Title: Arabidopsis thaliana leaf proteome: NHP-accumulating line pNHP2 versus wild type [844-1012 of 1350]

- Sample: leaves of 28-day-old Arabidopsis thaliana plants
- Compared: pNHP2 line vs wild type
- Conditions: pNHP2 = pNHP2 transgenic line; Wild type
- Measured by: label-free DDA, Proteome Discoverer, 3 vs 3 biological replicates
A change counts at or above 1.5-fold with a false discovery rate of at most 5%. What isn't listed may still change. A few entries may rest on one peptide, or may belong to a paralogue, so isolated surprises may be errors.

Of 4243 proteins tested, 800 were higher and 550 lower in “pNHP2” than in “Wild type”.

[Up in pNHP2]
gene	name	fold change
STP1	Sugar transport protein 1	2.1×
SGT1A	Protein SGT1 homolog A	2.1×
At2g12190	Cytochrome P450 superfamily protein	2.1×
PUB13	U-box domain-containing protein 13	2.1×
ACA10	Calcium-transporting ATPase 10, plasma membrane-type	2.1×
HSP90-5	Heat shock protein 90-5, chloroplastic	2.1×
BETAC-AD	Beta-adaptin-like protein C	2.1×
LOX1	Linoleate 9S-lipoxygenase 1	2.1×
At3g07690	Glycerol-3-phosphate dehydrogenase [NAD(+)] At3g07690, cytosolic	2.1×
ACD6	Protein ACCELERATED CELL DEATH 6	2.1×
At5g44730	(thale cress) hypothetical protein	2.1×
MOCS3	Adenylyltransferase and sulfurtransferase MOCS3	2.1×
NUCL1	Nucleolin 1	2.1×
RIN4	RPM1-interacting protein 4	2.1×
CCR4-1	Carbon catabolite repressor protein 4 homolog 1	2.1×
CSD3	Superoxide dismutase [Cu-Zn] 3	2.1×
CML10	Calmodulin-like protein 10	2.1×
At2g03510	Expressed protein	2.1×
GLP10	Germin-like protein subfamily 2 member 4	2.1×
BIP1	Heat shock 70 kDa protein BIP1	2.1×
HSP90-4	Heat shock protein 90-4	2.1×
LYM2	LysM domain-containing GPI-anchored protein 2	2.1×
AT3G47800	Aldose 1-epimerase	2.1×
At3g47000	Glycosyl hydrolase family protein	2.1×
CPK21	Calcium-dependent protein kinase 21	2.1×
CAND1	Cullin-associated NEDD8-dissociated protein 1	2.1×
At5g50680	Ubiquitin activating enzyme	2.1×
PLC2	Phosphoinositide phospholipase C 2	2.1×
At1g03400	1-aminocyclopropane-1-carboxylate oxidase homolog 4	2.1×
At1g07040	2-oxoadipate dioxygenase/decarboxylase, chloroplastic	2.1×
PABN1	Polyadenylate-binding protein 1	2.1×
DDB1B	DNA damage-binding protein 1b	2.1×
At3g12640	RNA binding (RRM/RBD/RNP motifs) family protein	2.1×
SDF2	Stromal cell-derived factor 2-like protein	2.1×
At5g52840	Probable NADH dehydrogenase [ubiquinone] 1 alpha subcomplex subunit 5, mitochondrial	2.1×
HAT	Zinc finger BED domain-containing protein DAYSLEEPER	2.1×
HMGB4	High mobility group B protein 4	2.1×
At3g13990	GBF-interacting protein 1 N-terminal domain-containing protein	2.1×
BIP2	Heat shock 70 kDa protein BIP2	2.1×
APA1	Aspartic proteinase A1	2.1×
MPC4	Mitochondrial pyruvate carrier 4	2.1×
IDH6	Isocitrate dehydrogenase [NAD] catalytic subunit 6, mitochondrial	2×
At4g21110	AT4g21110/F7J7_50	2×
At2g04690	Pyridoxamine 5'-phosphate oxidase family protein	2×
At2g37540	NAD(P)-binding Rossmann-fold superfamily protein	2×
PME25	Probable pectinesterase/pectinesterase inhibitor 25	2×
LECRK41	L-type lectin-domain containing receptor kinase IV.1	2×
At2g38810	Probable histone H2A variant 2	2×
DGS1	Protein DGS1, mitochondrial	2×
At5g36230	ARM repeat superfamily protein	2×
GPX8	Probable glutathione peroxidase 8	2×
P23-1	Co-chaperone protein p23-1	2×
4CLL5	Peroxisomal OPC-8:0-CoA ligase 1	2×
REM19	B3 domain-containing protein REM19	2×
RAR1	Cysteine and histidine-rich domain-containing protein RAR1	2×
AIG2A	Protein AIG2 A	2×
VPS29	Vacuolar protein sorting-associated protein 29	2×
At4g17830	Acetylornithine deacetylase	2×
TIR	Toll/interleukin-1 receptor-like protein	2×
LON1	Lon protease homolog 1, mitochondrial	2×
At2g45060	Alanine-tRNA ligase	2×
RPL5B	Large ribosomal subunit protein uL18y	2×
IDH5	Isocitrate dehydrogenase [NAD] catalytic subunit 5, mitochondrial	2×
NUA	Nuclear-pore anchor	2×
At2g33845	Expressed protein	2×
MPK4	Mitogen-activated protein kinase 4	2×
BETAB-AD	Beta-adaptin-like protein B	2×
At3g45310	Thiol protease aleurain-like	2×
At3g27570	Sucrase/ferredoxin-like family protein	2×
CWINV3	Beta-fructofuranosidase, insoluble isoenzyme CWINV3	2×
LSM5	Sm-like protein LSM5	2×
OEP80	Outer envelope protein 80, chloroplastic	2×
MKK2	Mitogen-activated protein kinase kinase 2	1.9×
At5g10730	NAD(P)-binding domain-containing protein	1.9×
GLPK	Glycerol kinase	1.9×
At3g04480	Endoribonuclease	1.9×
At1g44920	T12C22.21 protein	1.9×
RPL39B	Large ribosomal subunit protein eL39y	1.9×
NAD-ME2	NAD-dependent malic enzyme 2, mitochondrial	1.9×
At5g07830	Heparanase-like protein 1	1.9×
HSP90-1	Heat shock protein 90-1	1.9×
At5g20950	Glycosyl hydrolase family protein	1.9×
PPDK	Pyruvate, phosphate dikinase 1, chloroplastic	1.9×
FKGP	Bifunctional fucokinase/GDP-fucose pyrophosphorylase	1.9×

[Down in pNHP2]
gene	name	fold change
FBA1	Fructose-bisphosphate aldolase 1, chloroplastic	1.6×
RPL10	Large ribosomal subunit protein uL10c	1.6×
DBP	Remorin	1.6×
CHLG	Chlorophyll synthase, chloroplastic	1.6×
At1g29700	Metallo-hydrolase/oxidoreductase superfamily protein	1.6×
CXE7	Probable carboxylesterase 7	1.6×
ARC5	Dynamin-like protein ARC5	1.6×
CYP26-2	Peptidyl-prolyl cis-trans isomerase CYP26-2, chloroplastic	1.6×
At5g59210	Myosin heavy chain-like protein	1.6×
LIP1	Lipoyl synthase, mitochondrial	1.6×
AT1G45201	triacylglycerol lipase-like 1	1.6×
CAS	Calcium sensing receptor, chloroplastic	1.6×
PSBQ2	Oxygen-evolving enhancer protein 3-2, chloroplastic	1.6×
GSTU13	Glutathione S-transferase U13	1.6×
rps14	Small ribosomal subunit protein uS14c	1.6×
GGH2	Gamma-glutamyl hydrolase 2	1.6×
HHL1	Protein HHL1, chloroplastic	1.6×
NIT1	Nitrilase 1	1.6×
SSL3	Protein STRICTOSIDINE SYNTHASE-LIKE 3	1.6×
RPL11	Large ribosomal subunit protein uL11c	1.6×
PSBP1	Oxygen-evolving enhancer protein 2-1, chloroplastic	1.6×
At3g02730	Thioredoxin F1, chloroplastic	1.6×
At1g50020	F2J10.10 protein	1.6×
GLX1	Lactoylglutathione lyase GLX1	1.6×
OEP161	Outer envelope pore protein 16-1, chloroplastic	1.6×
PSAN	Photosystem I reaction center subunit N, chloroplastic	1.6×
LHCA6	Photosystem I chlorophyll a/b-binding protein 6, chloroplastic	1.6×
SPMS	Spermine synthase	1.6×
psaC	Photosystem I iron-sulfur center	1.6×
FKFBP	6-phosphofructo-2-kinase/fructose-2,6-bisphosphatase	1.6×
RPT2	Root phototropism protein 2	1.6×
FTSZ2-1	Cell division protein FtsZ homolog 2-1, chloroplastic	1.6×
DIT1	Dicarboxylate transporter 1, chloroplastic	1.6×
E1-BETA-2	Pyruvate dehydrogenase E1 component subunit beta-3, chloroplastic	1.6×
AT4G12320		1.6×
CAP1	Cyclase-associated protein 1	1.6×
At2g30170	Probable protein phosphatase 2C 26	1.6×
UGP1	UTP--glucose-1-phosphate uridylyltransferase 1	1.6×
At2g39670	Radical SAM superfamily protein	1.6×
ABCI8	Iron-sulfur cluster assembly SufBD family protein ABCI8, chloroplastic	1.6×
ISPG	4-hydroxy-3-methylbut-2-en-1-yl diphosphate synthase (ferredoxin), chloroplastic	1.6×
At3g61870	Plant/protein	1.6×
PSRP5	Large ribosomal subunit protein cL37	1.6×
PAP12	Probable plastid-lipid-associated protein 12, chloroplastic	1.6×
BGAL10	Beta-galactosidase 10	1.6×
HCF244	Protein HIGH CHLOROPHYLL FLUORESCENCE PHENOTYPE 244, chloroplastic	1.6×
NEET	CDGSH iron-sulfur domain-containing protein NEET	1.6×
SPS2	Solanesyl diphosphate synthase 2, chloroplastic	1.6×
FTSZ2-2	Cell division protein FtsZ homolog 2-2, chloroplastic	1.6×
NUP93A	Nuclear pore complex protein NUP93A	1.6×
At1g02150	Pentatricopeptide repeat-containing protein At1g02150	1.6×
SS1	Starch synthase 1, chloroplastic/amyloplastic	1.6×
At2g36835	Expressed protein	1.6×
XI-K	Myosin-17	1.6×
CHLP	Geranylgeranyl diphosphate reductase, chloroplastic	1.6×
IMPL1	Phosphatase IMPL1, chloroplastic	1.6×
BAM3	Beta-amylase 3, chloroplastic	1.6×
PIP2-6	Probable aquaporin PIP2-6	1.6×
RPS21B	Small ribosomal subunit protein eS21z	1.6×
At4g31340	Uncharacterized protein At4g31340	1.6×
LQY1	Protein disulfide-isomerase LQY1, chloroplastic	1.6×
BRN1	RNA-binding protein BRN1	1.6×
RPS21C	Small ribosomal subunit protein eS21y	1.6×
SUC2	Sucrose transport protein SUC2	1.6×
FKBP16-3	Peptidyl-prolyl cis-trans isomerase FKBP16-3, chloroplastic	1.6×
PREP2	Presequence protease 2, chloroplastic/mitochondrial	1.6×
CuAOalpha2	Amine oxidase [copper-containing] alpha 2, peroxisomal	1.6×
CCD1	Carotenoid 9,10(9',10')-cleavage dioxygenase 1	1.6×
GDCST	Aminomethyltransferase, mitochondrial	1.6×
At4g29670	Thioredoxin-like 2-2, chloroplastic	1.6×
PIFI	Protein POST-ILLUMINATION CHLOROPHYLL FLUORESCENCE INCREASE, chloroplastic	1.6×
At2g32640	Lycopene beta/epsilon cyclase protein	1.6×
At4g32930	unknown protein	1.6×
FKBP12	Peptidyl-prolyl cis-trans isomerase FKBP12	1.6×
AKHSDH1	Bifunctional aspartokinase/homoserine dehydrogenase 1, chloroplastic	1.6×
FZL	Probable transmembrane GTPase FZO-like, chloroplastic	1.6×
BCA1	Beta carbonic anhydrase 1, chloroplastic	1.6×
At3g12345	FKBP-type peptidyl-prolyl cis-trans isomerase	1.6×
TYRAAT2	Arogenate dehydrogenase 2, chloroplastic	1.6×
FAD6	Omega-6 fatty acid desaturase, chloroplastic	1.6×
BCAT5	Branched-chain-amino-acid aminotransferase 5, chloroplastic	1.6×
PFP-BETA2	Pyrophosphate--fructose 6-phosphate 1-phosphotransferase subunit beta 2	1.6×
ISA3	Isoamylase 3, chloroplastic	1.6×
PAS2	Very-long-chain (3R)-3-hydroxyacyl-CoA dehydratase PASTICCINO 2	1.6×
RPL3A	Large ribosomal subunit protein uL3c	1.6×